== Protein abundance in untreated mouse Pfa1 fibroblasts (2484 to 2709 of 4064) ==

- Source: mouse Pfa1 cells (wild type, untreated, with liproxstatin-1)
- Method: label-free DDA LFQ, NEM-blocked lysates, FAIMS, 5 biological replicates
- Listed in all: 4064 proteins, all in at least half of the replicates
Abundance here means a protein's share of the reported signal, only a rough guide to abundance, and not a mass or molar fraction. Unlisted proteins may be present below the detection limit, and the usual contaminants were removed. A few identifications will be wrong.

gene_name	protein	share (ppm)	seen_in
Pak1	Serine/threonine-protein kinase PAK 1	28	5/5
Acy1	Aminoacylase-1	28	5/5
Acsl4	Long-chain-fatty-acid--CoA ligase 4	28	5/5
Pex14	Peroxisomal membrane protein PEX14	28	4/5
Cyb5r1	NADH-cytochrome b5 reductase 1	28	5/5
Kif2a	Kinesin-like protein KIF2A	28	5/5
Fkbp10	Peptidyl-prolyl cis-trans isomerase FKBP10	28	5/5
Gba1	Lysosomal acid glucosylceramidase	28	4/5
Acsl1	Long-chain-fatty-acid--CoA ligase 1	28	3/5
Arl6	ADP-ribosylation factor-like protein 6	28	4/5
Rad23a	UV excision repair protein RAD23 homolog A	28	4/5
Pakap	PALM2-AKAP2 fusion protein	28	4/5
Dbt	Lipoamide acyltransferase component of branched-chain alpha-keto acid dehydrogenase complex, mitochondrial	28	4/5
Tor1b	Torsin-1B	28	4/5
Scyl2	SCY1-like protein 2	28	4/5
Irf2bp1	Interferon regulatory factor 2-binding protein 1	28	5/5
Xpo4	Exportin-4	28	4/5
Tanc1	Protein TANC1	28	5/5
Mccc1	Methylcrotonoyl-CoA carboxylase subunit alpha, mitochondrial	28	4/5
Tcf25	Ribosome quality control complex subunit TCF25	28	4/5
Eif2d	Eukaryotic translation initiation factor 2D	28	5/5
Senp3	Sentrin-specific protease 3	28	5/5
Washc5	WASH complex subunit 5	28	4/5
Wipf2	WAS/WASL-interacting protein family member 2	28	4/5
Rfc1	Replication factor C subunit 1	28	5/5
Apool	MICOS complex subunit Mic27	28	4/5
Thoc7	THO complex subunit 7 homolog	28	3/5
Golgb1	Golgin B1	27	5/5
Actr10	Actin-related protein 10	27	5/5
Rwdd4	RWD domain-containing protein 4	27	5/5
Fhod1	FH1/FH2 domain-containing protein 1	27	4/5
Pwp1	Periodic tryptophan protein 1 homolog	27	3/5
Tom1	Target of Myb1 membrane trafficking protein	27	5/5
Timm17b	Mitochondrial import inner membrane translocase subunit Tim17-B	27	4/5
Gdi1	Rab GDP dissociation inhibitor alpha	27	5/5
Nop9	Nucleolar protein 9	27	5/5
Chmp2b	Charged multivesicular body protein 2b	27	4/5
Cdkn2aip	CDKN2A-interacting protein	27	4/5
Slc1a4	Neutral amino acid transporter A	27	3/5
Tmem126a	Transmembrane protein 126A	27	3/5
Plk1	Serine/threonine-protein kinase PLK1	27	5/5
Nudt4	Diphosphoinositol polyphosphate phosphohydrolase 2	27	5/5
Tbl2	Transducin beta-like protein 2	27	5/5
Cul2	Cullin-2	27	5/5
Grhpr	Glyoxylate reductase/hydroxypyruvate reductase	27	5/5
Thumpd3	tRNA (guanine(6)-N(2))-methyltransferase THUMP3	27	4/5
Ddah1	N(G),N(G)-dimethylarginine dimethylaminohydrolase 1	27	3/5
Nup188	Nucleoporin NUP188	27	5/5
Sin3a	Paired amphipathic helix protein Sin3a	27	5/5
Col3a1	Collagen alpha-1(III) chain	27	5/5
Mrpl1	Large ribosomal subunit protein uL1m	27	5/5
Mrps25	Small ribosomal subunit protein mS25	27	4/5
Gle1	mRNA export factor GLE1	27	3/5
H1f10	H1.10 linker histone	27	5/5
Ctu2	Cytoplasmic tRNA 2-thiolation protein 2	27	5/5
Ndrg3	Protein NDRG3	27	4/5
Kif15	Kinesin-like protein KIF15	27	3/5
Gns	N-acetylglucosamine-6-sulfatase	27	4/5
Ccdc88a	Girdin	27	5/5
Rmdn3	Regulator of microtubule dynamics protein 3	27	5/5
Ddx54	ATP-dependent RNA helicase DDX54	27	5/5
Dnttip2	Deoxynucleotidyltransferase terminal-interacting protein 2	27	4/5
Atl2	Atlastin-2	27	4/5
Pip4k2c	Phosphatidylinositol 5-phosphate 4-kinase type-2 gamma	27	4/5
Dvl2	Segment polarity protein dishevelled homolog DVL-2	27	5/5
Nup85	Nuclear pore complex protein Nup85	27	4/5
Rela	Transcription factor p65	27	4/5
Ints9	Integrator complex subunit 9	27	4/5
Itgav	Integrin alpha-V	27	5/5
Atad2	ATPase family AAA domain-containing protein 2	27	4/5
Kdm3b	Lysine-specific demethylase 3B	27	5/5
Dclk1	Dclk1 protein	27	5/5
Sdf2	Stromal cell-derived factor 2	27	5/5
Nxt1	NTF2-related export protein 1	27	3/5
Adi1	Acireductone dioxygenase	26	3/5
Ppif	Peptidyl-prolyl cis-trans isomerase F, mitochondrial	26	3/5
Gprc5a	Retinoic acid-induced protein 3	26	5/5
Upf3b	UPF3 regulator of nonsense transcripts homolog B (yeast)	26	4/5
Nelfa	Negative elongation factor A	26	4/5
Ubr2	E3 ubiquitin-protein ligase UBR2	26	4/5
Trmt1l	tRNA (guanine(27)-N(2))-dimethyltransferase	26	4/5
Sap18	Histone deacetylase complex subunit SAP18	26	4/5
Prkrip1	PRKR-interacting protein 1	26	5/5
Dnajc3	DnaJ homolog subfamily C member 3	26	3/5
Xab2	Pre-mRNA-splicing factor SYF1	26	5/5
Psme3ip1	PSME3-interacting protein	26	4/5
Plscr1	Phospholipid scramblase 1	26	4/5
Chchd6	MICOS complex subunit Mic25	26	5/5
Lsg1	Large subunit GTPase 1 homolog	26	4/5
Yipf5	Protein YIPF5	26	4/5
Q9D7E4	UPF0449 protein C19orf25 homolog	26	4/5
Cyb5a	Cytochrome b5	26	5/5
Exosc9	Exosome complex component RRP45	26	5/5
Slc12a2	Solute carrier family 12 member 2	26	5/5
Abi1	Abl interactor 1	26	4/5
Cmss1	Protein CMSS1	26	4/5
Aebp1	Adipocyte enhancer-binding protein 1	26	5/5
Exosc8	Exosome complex component RRP43	26	4/5
RO60	RNA-binding protein Ro60	26	5/5
Mrpl10	Large ribosomal subunit protein uL10m	26	4/5
Chtf18	Chromosome transmission fidelity protein 18 homolog	26	5/5
Eps8l2	Epidermal growth factor receptor kinase substrate 8-like protein 2	26	4/5
Mrpl16	Large ribosomal subunit protein uL16m	26	4/5
Gys1	Glycogen [starch] synthase, muscle	26	5/5
Armc1	Armadillo repeat-containing protein 1	26	4/5
Atp6v0a1	V-type proton ATPase 116 kDa subunit a 1	26	5/5
Gss	Glutathione synthetase	26	5/5
Rabl6	Rab-like protein 6	26	5/5
Sec11a	Signal peptidase complex catalytic subunit SEC11A	26	4/5
Man2a1	Alpha-mannosidase 2	26	4/5
Dennd10	DENN domain-containing protein 10	26	4/5
Ctsb	Cathepsin B	26	4/5
Hpf1	Histone PARylation factor 1	26	3/5
Galk2	N-acetylgalactosamine kinase	26	5/5
Ikbip	Inhibitor of nuclear factor kappa-B kinase-interacting protein	26	5/5
Rpa2	Replication protein A 32 kDa subunit	26	5/5
Pter	N-acetyltaurine hydrolase	26	5/5
Slc48a1	Heme transporter HRG1	26	3/5
Chd8	Chromodomain-helicase-DNA-binding protein 8	26	5/5
Sap30bp	SAP30-binding protein	26	4/5
Mlf2	Myeloid leukemia factor 2	26	4/5
Csrp2	Cysteine and glycine-rich protein 2	25	4/5
Lclat1	Lysocardiolipin acyltransferase 1	25	4/5
Smarcb1	SWI/SNF-related matrix-associated actin-dependent regulator of chromatin subfamily B member 1	25	5/5
Ehmt2	Histone-lysine N-methyltransferase EHMT2	25	5/5
Nudt16l1	Tudor-interacting repair regulator protein	25	4/5
Foxo1	Forkhead box protein O1	25	4/5
2310022A10Rik	Uncharacterized protein C19orf47 homolog	25	4/5
Strn3	Striatin-3	25	3/5
Xrcc4	DNA repair protein XRCC4	25	3/5
Gnpnat1	Glucosamine 6-phosphate N-acetyltransferase	25	5/5
Mrpl37	Large ribosomal subunit protein mL37	25	4/5
Mrrf	Ribosome-recycling factor, mitochondrial	25	4/5
Naxd	ATP-dependent (S)-NAD(P)H-hydrate dehydratase	25	4/5
2410004B18Rik	UPF0690 protein C1orf52 homolog	25	4/5
Rab23	Ras-related protein Rab-23	25	4/5
Fadd	FAS-associated death domain protein	25	3/5
Tra2a	Transformer-2 protein homolog alpha	25	5/5
Acadsb	Short/branched chain specific acyl-CoA dehydrogenase, mitochondrial	25	5/5
Stag1	Cohesin subunit SA-1	25	4/5
Nckap1	Nck-associated protein 1	25	5/5
Imp4	U3 small nucleolar ribonucleoprotein protein IMP4	25	3/5
Lsm14a	Protein LSM14 homolog A	25	4/5
Rer1	Protein RER1	25	4/5
Nek7	Serine/threonine-protein kinase Nek7	25	4/5
Naa35	N-alpha-acetyltransferase 35, NatC auxiliary subunit	25	4/5
Nbas	Neuroblastoma amplified sequence	25	4/5
Ipo13	Importin-13	25	5/5
Ints1	Integrator complex subunit 1	25	5/5
Med16	Mediator of RNA polymerase II transcription subunit 16	25	5/5
Rtf1	RNA polymerase-associated protein RTF1 homolog	25	5/5
Atg4b	Cysteine protease ATG4B	25	4/5
Col6a1	Collagen alpha-1(VI) chain	25	5/5
DSCC1	Sister chromatid cohesion protein DCC1	25	4/5
Dbr1	Lariat debranching enzyme	25	5/5
Cpsf7	Cleavage and polyadenylation specificity factor subunit 7	25	5/5
Ark2n	Arkadia (RNF111) N-terminal like PKA signaling regulator 2N	25	3/5
Zc3hc1	Zinc finger C3HC-type protein 1	25	4/5
Saal1	Protein SAAL1	25	4/5
Sec24a	Protein transport protein Sec24A	25	5/5
Txndc12	Thioredoxin domain-containing protein 12	25	3/5
Znf593	Zinc finger protein 593	25	4/5
Mgme1	Mitochondrial genome maintenance exonuclease 1	25	4/5
Cox7a2l	Cytochrome c oxidase subunit 7A2-like, mitochondrial	25	4/5
Map7d1	MAP7 domain-containing protein 1	25	4/5
Znf830	Zinc finger protein 830	25	4/5
Mrtfb	Myocardin-related transcription factor B	25	4/5
Fat1	FAT atypical cadherin 1	25	5/5
Ptpn1	Tyrosine-protein phosphatase non-receptor type 1	25	4/5
Adam9	Disintegrin and metalloproteinase domain-containing protein 9	25	4/5
Atp6v1h	V-type proton ATPase subunit H	25	5/5
Usp24	Ubiquitin carboxyl-terminal hydrolase 24	25	5/5
Pdk3	[Pyruvate dehydrogenase (acetyl-transferring)] kinase isozyme 3, mitochondrial	25	4/5
Scyl1	N-terminal kinase-like protein	25	5/5
Nub1	NEDD8 ultimate buster 1	25	4/5
Ankhd1	Ankyrin repeat and KH domain containing 1	24	5/5
Mtarc2	Mitochondrial amidoxime reducing component 2	24	5/5
Cand2	Cullin-associated NEDD8-dissociated protein 2	24	4/5
Slc25a20	Mitochondrial carnitine/acylcarnitine carrier protein	24	4/5
Preb	Guanine nucleotide-exchange factor SEC12	24	5/5
Rab3gap2	Rab3 GTPase-activating protein non-catalytic subunit	24	5/5
Dhrs4	Dehydrogenase/reductase SDR family member 4	24	5/5
Elp3	Elongator complex protein 3	24	4/5
Baz1a	Bromodomain adjacent to zinc finger domain protein 1A	24	4/5
Lamtor2	Ragulator complex protein LAMTOR2	24	3/5
Wasl	Actin nucleation-promoting factor WASL	24	4/5
Echdc1	Ethylmalonyl-CoA decarboxylase	24	5/5
Dda1	DET1- and DDB1-associated protein 1	24	5/5
Mrpl13	Large ribosomal subunit protein uL13m	24	4/5
Plcg1	1-phosphatidylinositol 4,5-bisphosphate phosphodiesterase gamma-1	24	4/5
Urb2	URB2 ribosome biogenesis 2 homolog (S. cerevisiae)	24	4/5
Fyttd1	UAP56-interacting factor	24	4/5
Acbd6	Acyl-CoA-binding domain-containing protein 6	24	4/5
Arhgap12	Rho GTPase-activating protein 12	24	5/5
Cdk6	Cyclin-dependent kinase 6	24	3/5
Arih1	E3 ubiquitin-protein ligase ARIH1	24	4/5
Larp4b	La-related protein 4B	24	5/5
Diaph1	Protein diaphanous homolog 1	24	4/5
Esyt1	Extended synaptotagmin-1	24	4/5
Spag5	Sperm-associated antigen 5	24	4/5
Ddx41	Probable ATP-dependent RNA helicase DDX41	24	5/5
Gtf2b	Transcription initiation factor IIB	24	5/5
Dtymk	Thymidylate kinase	24	4/5
Rbm27	RNA-binding protein 27	24	5/5
Ctcf	Transcriptional repressor CTCF	24	4/5
Aar2	Protein AAR2 homolog	24	4/5
Bub1b	Mitotic checkpoint serine/threonine-protein kinase BUB1 beta	24	5/5
Lsm7	U6 snRNA-associated Sm-like protein LSm7	24	4/5
Ctsz	Cathepsin Z	24	3/5
Dtd1	D-aminoacyl-tRNA deacylase 1	24	4/5
Mff	Mitochondrial fission factor	24	4/5
Anapc1	Anaphase-promoting complex subunit 1	24	5/5
Golt1b	Vesicle transport protein GOT1B	24	4/5
Gga2	ADP-ribosylation factor-binding protein GGA2	24	4/5
Trim56	E3 ubiquitin-protein ligase TRIM56	24	4/5
Gadd45gip1	Large ribosomal subunit protein mL64	24	4/5
Pcyox1	Prenylcysteine oxidase 1	24	3/5
Txnrd3	Thioredoxin reductase 3	24	4/5
Parva	Alpha-parvin	24	5/5
Txndc9	Thioredoxin domain-containing protein 9	24	3/5
Txlng	Gamma-taxilin	24	3/5
Cds2	Phosphatidate cytidylyltransferase 2	24	5/5
Zmynd8	Zinc finger, MYND-type containing 8	24	4/5
Tsr2	Pre-rRNA-processing protein TSR2 homolog	24	3/5
Hagh	Hydroxyacylglutathione hydrolase, mitochondrial	23	3/5
Armc10	Armadillo repeat-containing protein 10	23	5/5